**Positive-mode lipid species in fasting blood plasma of men before overfeeding**

Fasting blood plasma was taken from adult men at baseline, before a two-week overfeeding period. Lipids were profiled by reversed-phase liquid chromatography with high-resolution mass spectrometry in positive ion mode. Species are named by lipid class and total acyl carbons:double bonds.

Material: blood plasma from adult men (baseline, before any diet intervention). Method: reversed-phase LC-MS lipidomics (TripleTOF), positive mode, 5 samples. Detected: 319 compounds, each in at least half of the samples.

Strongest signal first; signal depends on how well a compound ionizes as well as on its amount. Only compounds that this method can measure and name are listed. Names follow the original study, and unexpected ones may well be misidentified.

  PC 34:2
  PC 36:2
  PC 34:1
  PC 36:3
  PC 36:4
  LPC 16:0
  TG 52:3
  SM 34:1
  PC 38:4
  TG 52:4
  LPC 18:0
  TG 52:2
  LPC 18:2
  PC 38:6
  SM 42:2
  PC 36:1
  PC 38:5
  TG 54:4
  SM 42:1
  TG 54:5
  CE 18:2
  PC 38:3
  TG 50:2
  TG 52:1
  SM 36:1
  SM 40:2
  SM 40:1
  LPC 18:1
  TG 54:3
  TG 50:3
  TG 52:5
  TG 54:6
  SM 34:2
  SM 32:1
  SM 36:2
  SM 41:1
  TG 50:1
  PC 32:0
  TG 54:2
  PC 34:3
  SM 38:1
  PC 32:1
  SM 33:1
  LPC 20:4
  PC 36:5
  TG 50:4
  SM 41:2
  PC 40:6
  TG 54:7
  TG 48:2
  SM 34:0;O2
  TG 48:1
  PC 32:2
  TG 56:6
  TG 56:7
  TG 51:0
  SM 38:2
  PE P-38:4
  TG 48:3
  LPC 20:5
  TG 52:6
  LPC P-18:0
  CE 18:1
  CE 18:3
  SM 39:1
  TG 56:5
  PC 33:2
  PC 38:2
  PC 30:0
  Cer 42:2;O2
  TG 56:8
  PC 40:4
  CE 20:3
  LPC 20:3
  PE P-38:5
  TG 54:1
  TG 53:3
  PE P-36:4
  PE 38:4
  PC 35:1
  TG 51:2
  TG 51:3
  PC 33:1
  SM 43:1
  PE 36:2
  TG 50:5
  TG 57:3
  PC 38:8
  PC 40:7
  CE 22:6
  SM 36:0
  PE P-36:2
  PC 35:3
  LPC 22:6
  TG 53:4
  SM 42:4
  SM 43:2
  PC 34:4
  TG 57:2
  TG 46:2
  TG 56:3
  LPC 16:1
  PC O-38:1 or PC P-38:0
  PA P-47:3
  DG 36:2
  PC 38:7
  TG 50:0
  TG 56:4
  PE 36:3
  PE P-38:6
  TG 56:9
  LPE 18:2
  SM 37:1
  TG 51:4
  TG 46:1
  TG 54:8
  PE P-36:3
  TG 58:8
  PE 36:4
  LPE 20:4
  TG 48:0
  TG 52:0
  SM 35:0
  TG 44:2
  LPE 18:0
  TG 46:3
  PE P-40:6
  TG 56:2
  TG 58:9
  PE 38:5
  PE P-34:2
  PE P-38:3
  PE 34:2
  PC 40:8
  PE P-40:5
  TG 53:2
  TG 53:5
  SM 32:2
  DG 36:3
  TG 49:2
  SM 39:2
  TG 58:7
  LPE 18:1
  LPC 22:5
  CE 20:5
  LPC 20:2
  LPC 15:0
  PC 40:9
  TG 51:1
  SM 35:2
  SM 32:0
  TG 58:10
  DG 36:4
  TG 40:1
  LPC 18:3
  TG 49:1
  LPC 14:0
  TG 52:7
  TG 44:1
  LPC 19:0
  DG 34:2
  SM 44:2
  SM 30:1
  CE 20:2
  TG 49:3
  LPC 20:0
  SM 31:1
  TG 46:0
  TG 58:6
  LPE 16:0
  TG 58:3
  SM 37:2
  PC 34:5
  PE 36:1
  DG 36:0
  SM 33:0
  PC 36:6
  TG 51:5
  SM 39:0
  LPE 22:6
  PE P-40:4
  PI 38:4
  TG 56:1
  TG 54:0
  PC 39:4
  TG 58:2
  PE P-34:1
  DG 34:0
  DG 36:1
  PC 31:0
  SM 44:1
  LPC 20:1
  PE 38:6
  PE 40:6
  CE 22:5
  SM 42:2;O3
  TG 53:6
  SM with a 21:1 acyl chain
  PC 37:5
  TG 55:3
  PE 34:1
  SM 41:4
  LPC 22:4
  PC 35:5
  LPE P-18:0
  PC 37:6
  TG 53:1
  PC 40:3
  TG 40:0
  PC 42:2
  TG 58:5
  TG 53:7
  TG 55:4
  LPC 17:1
  PC 37:1
  TG 42:1
  TG 55:6
  TG 58:11
  PI 34:1
  CE 22:4
  PE P-36:1
  PC 40:5
  PC 28:0
  PC 42:10
  TG 44:0
  PC P-44:4
  SM 33:2
  LPC 24:0
  PC 40:2
  SM 36:0;O3
  SM 44:1;O2
  CE 18:0
  SM with a 21:0 acyl chain
  CE 16:0
  PE P-38:2
  TG 56:10
  TG 49:4
  CE 16:1
  TG 42:0
  DG 38:3
  PC 40:1
  PC 39:3
  TG 60:10
  PC 32:3
  PI 36:4
  PI 36:2
  CE 20:4
  PC 33:3
  DG 38:5
  PC 31:1
  LPE P-16:0
  TG 55:2
  PI 38:3
  LPC 22:0
  SM 38:4
  TG 53:0
  PC 36:7
  TG 58:4
  TG 58:1
  SM 45:1;O3
  PC 42:9
  TG 60:8
  TG 60:11
  PC 42:4
  PC 42:3
  DG 32:0
  PC 42:7
  DG 32:1
  PE P-36:5
  PI 38:5
  TG 60:9
  TG 55:1
  PI 36:3
  Cer 34:1;O2
  PC 40:10
  DG 38:4
  PE 36:0
  PC O-36:0
  DG 38:1
  Cer 36:1;O2
  PC 29:0
  TG 60:12
  PC 42:8
  DG 34:3
  TG 49:0
  TG 57:1
  LPE 18:3
  PC 38:9
  LPC 24:1
  DG 36:5
  DG 38:6
  LPE P-20:0
  PS 36:2
  DG 38:2
  LPC 22:1
  DG 33:2
  DG 32:2
  PC 30:3
  SM 30:0
  PC 19:1
  TG 60:1
  PC 26:0
  TG 62:2
  PC 44:5
  DG 40:7
  PE 36:5
  PC 30:1
  TG O-50:0
  PS 40:4
  DG 40:6
  Cer 36:0;O2
  SM 40:4
  DG 35:1
  Cer 41:1;O2
  SM 29:1
  TG 58:0
  DG 35:2
  TG 62:1
  DG 60:1 or TG O-60:1 or TG P-60:0

Phosphatidylcholines lead the list, chiefly PC 34:2, PC 36:2 and PC 34:1. Lysophosphatidylcholines 16:0 and 18:0, sphingomyelin 34:1 and the major triglycerides TG 52:3 and TG 52:4 follow, as expected for lipoprotein lipids in plasma. Cholesteryl esters rank lower than their true plasma abundance, probably because of weak ionization.